**FBA1 (Fructose-bisphosphate aldolase) in Solanum lycopersicum**

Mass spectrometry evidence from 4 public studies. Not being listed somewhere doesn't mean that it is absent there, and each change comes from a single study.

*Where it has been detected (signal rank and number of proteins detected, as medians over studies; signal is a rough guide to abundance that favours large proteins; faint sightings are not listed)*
  leaf — rank 400 of 2100 (1 study)
  stamen — rank 1200 of 2100 (1 study)

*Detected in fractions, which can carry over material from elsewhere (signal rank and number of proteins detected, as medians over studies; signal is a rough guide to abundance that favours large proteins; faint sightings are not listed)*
  leaf, apoplast — rank 130 of 520 (1 study)
  phloem exudate — rank 400 of 1900 (1 study)